## Rattus norvegicus Csrp1 Cysteine and glycine-rich protein 1

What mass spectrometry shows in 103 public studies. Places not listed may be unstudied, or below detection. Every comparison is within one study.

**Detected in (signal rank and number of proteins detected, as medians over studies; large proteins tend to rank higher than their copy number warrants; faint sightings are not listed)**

colon — rank 29 of 1800 (1 study)
thymus — rank 62 of 3800 (1 study)
lung — rank 93 of 5100 (3 studies, 53 to 250)
cerebellar white matter — rank 100 of 4900 (1 study)
spleen — rank 81 of 2600 (1 study)
cerebellum molecular layer — rank 190 of 5100 (1 study)
primitive heart tube — rank 240 of 7100 (1 study)
cultured neuronal cells — rank 240 of 6300 (1 study)
trigeminal ganglion — rank 240 of 4800 (1 study)
cerebral cortex — rank 250 of 3900 (1 study)
astrocytes — rank 200 of 2200 (2 studies, 190 to 220)
bone marrow mesenchymal stromal cells — rank 380 of 7300 (1 study)
cardiac fibroblasts — rank 240 of 2800 (1 study)
glomerulus — rank 360 of 6200 (1 study)
cardiomyocytes — rank 290 of 3500 (4 studies, 180 to 520)
submandibular gland — rank 360 of 4700 (1 study)
spinal cord — rank 460 of 5500 (4 studies, 280 to 720)
prostate — rank 390 of 3900 (1 study)
PC12 cells — rank 380 of 3600 (3 studies, 94 to 560)
NR8383 cells — rank 530 of 6000 (1 study)
frontal cortex — rank 570 of 5800 (2 studies, 520 to 630)
lateral septum — rank 490 of 3800 (1 study)
bronchoalveolar lavage fluid — rank 180 of 470 (1 study)
cardiomyocyte-neuron co-culture — rank 430 of 2500 (1 study)
neocortex — rank 510 of 3300 (1 study)
cochlea — rank 410 of 2000 (1 study)
neurointermediate lobe of pituitary — rank 790 of 7400 (2 studies, 780 to 800)
hippocampus — rank 610 of 4200 (10 studies, middle half 470 to 760)
right atrium — rank 720 of 5700 (1 study)
kidney — rank 610 of 4000 (6 studies, 400 to 3600)
left atrium — rank 730 of 5600 (1 study)
brain — rank 540 of 3100 (8 studies, middle half 380 to 670)
medial amygdala — rank 660 of 4500 (1 study)
kidney tubules — rank 760 of 5900 (1 study)
visual cortex — rank 470 of 1900 (1 study)
testis — rank 590 of 3000 (4 studies, 460 to 740)
heart primordium — rank 940 of 7200 (1 study)
skeletal muscle — rank 600 of 2600 (2 studies, 290 to 900)
right ventricle — rank 670 of 3200 (2 studies, 540 to 800)
Sertoli cells — rank 800 of 4400 (1 study)
spinal dorsal horn — rank 550 of 1700 (1 study)
C6 cells — rank 380 of 770 (1 study)
heart left ventricle — rank 830 of 3300 (4 studies, 800 to 1500)
INS-1E cells — rank 1500 of 10000 (1 study)
left ventricle — rank 1100 of 5400 (1 study)
biotube graft — rank 600 of 1600 (1 study)
periodontal ligament — rank 390 of 600 (1 study)
INS-1 cells — rank 1100 of 5000 (1 study)
nucleus accumbens — rank 1200 of 5900 (2 studies, 1100 to 1400)
ovary — rank 900 of 2400 (1 study)
heart — rank 1100 of 3100 (12 studies, middle half 860 to 1600)
muscle — rank 770 of 1400 (1 study)
liver — rank 1200 of 2800 (9 studies, middle half 950 to 1600)
R28 cells — rank 1500 of 4200 (1 study)
atrial cardiomyocytes — rank 1500 of 4400 (1 study)
medial prefrontal cortex — rank 1600 of 4500 (1 study)
blood — rank 940 of 1400 (1 study)
heart ventricle — rank 1300 of 2100 (1 study)
primary hepatocytes — rank 1300 of 2200 (1 study)
INS-1 832/13 cells — rank 1800 of 3200 (1 study)
cortical neurons — rank 3100 of 4700 (1 study)

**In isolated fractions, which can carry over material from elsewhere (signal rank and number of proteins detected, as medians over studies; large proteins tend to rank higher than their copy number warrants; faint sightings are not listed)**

spleen, extracellular matrix extract — rank 71 of 480 (1 study)
PC12 cells, culture medium — rank 130 of 1600 (2 studies, 130 to 140)
precision-cut lung slices, culture medium — rank 64 of 220 (1 study)
frontal cortex, synaptosomes — rank 540 of 6700 (1 study)
cultured neuronal cells, culture medium — rank 470 of 2900 (1 study)
prefrontal cortex, synaptosomes — rank 390 of 1800 (1 study)
INS-1E cells, cytoplasm — rank 780 of 6800 (1 study)
striatum, membranes — rank 510 of 2400 (1 study)
brain, synaptic vesicles — rank 800 of 3200 (1 study)

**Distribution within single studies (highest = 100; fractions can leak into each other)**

spleen 100, lung 97, kidney 21, brain 19, down to skeletal muscle 7
lung 100, skeletal muscle 24, kidney 22, testis 13
tumor cell spheroids 100, microvascular fragment spheroids 96, angiotumoroids 36
fractions of INS-1E cells: cytoplasm 100, whole 32, membranes 1, nucleus 1

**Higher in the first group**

right brain hemisphere of postnatal day 7 Wistar rat pups | hypoxia-ischemia with placebo vs sham surgery | 2.1-fold (n=12)
heart tissue of rats | 15 days vs day of myocardial infarction, untreated | quantified only in MI day 15 (n=3)
neonatal rat ventricular myocytes in culture | Tbx18 transduction vs GFP transduction | 1.8-fold (n=5)
secreted proteins in the culture medium of rat PC12 cells | VAMP7 knockout vs wild type | 2.9-fold (n=3)

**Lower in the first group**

angiotumoroids of primary rat breast tumor cells co-cultured with adipose-derived microvascular fragments in low-attachment culture vs spheroids of primary rat breast tumor cells grown in low-attachment culture | angiotumoroid (tumor cells plus microvascular fragments) vs tumor cell spheroid | 2.8-fold (n=4)
angiotumoroids of primary rat breast tumor cells co-cultured with adipose-derived microvascular fragments in low-attachment culture vs spheroids of rat adipose-derived microvascular fragments grown in low-attachment culture | angiotumoroid (tumor cells plus microvascular fragments) vs microvascular fragment spheroid | 2.7-fold (n=4)
primary cells from DMBA-induced mammary tumours of female Wistar rats, expanded in culture | 3D spheroid culture vs 2D monolayer culture | 2.2-fold (n=5)

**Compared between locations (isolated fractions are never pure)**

Rattus norvegicus | brain vs liver | 1.7-fold higher (n=3)
Rattus norvegicus | C6 glioma cells vs astrocytes | 2.1-fold lower (n=11)
Rattus norvegicus | cardiac fibroblasts vs cardiomyocytes | 1.5-fold higher (n=3)
femoral bone tissue of rats | defect callus with scaffold vs contralateral bone, non-diabetic rats, 21 days | 1.3-fold higher (n=4)
femoral bone tissue of rats | defect callus with scaffold vs contralateral bone, diabetic rats, 21 days | 1.4-fold higher (n=4)
Rattus norvegicus INS-1E cells | cytoplasm vs total lysate | 2.2-fold higher (n=3)
Rattus norvegicus INS-1E cells | membrane fraction vs total lysate | 29-fold lower (n=3)
Rattus norvegicus INS-1E cells | nucleus vs total lysate | 26-fold lower (n=3)
Rattus norvegicus | kidney vs lung | 4.2-fold lower (n=8, technical repeats)
Rattus norvegicus | tubules vs glomeruli, after ex vivo perifusion | 2.4-fold lower (n=3)
heart tissue of rats | left atrium vs left ventricle | 1.6-fold higher (n=3)
Rattus norvegicus | lung vs kidney | 4.1-fold higher (n=4)
Rattus norvegicus | skeletal muscle vs liver, both fresh frozen | 1.9-fold higher (n=4)
Rattus norvegicus | testis vs liver, both fresh frozen | 4.7-fold higher (n=4)
Rattus norvegicus | testis vs kidney | 1.6-fold lower (n=4)

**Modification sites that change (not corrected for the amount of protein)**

S192 phosphorylation (P47875): differentiated rat L6 myotubes | hyperosmotic stress vs untreated | 2.1-fold higher (n=3)
S81 phosphorylation (P47875): differentiated rat L6 myotubes | aripiprazole vs untreated | 2.6-fold lower (n=4)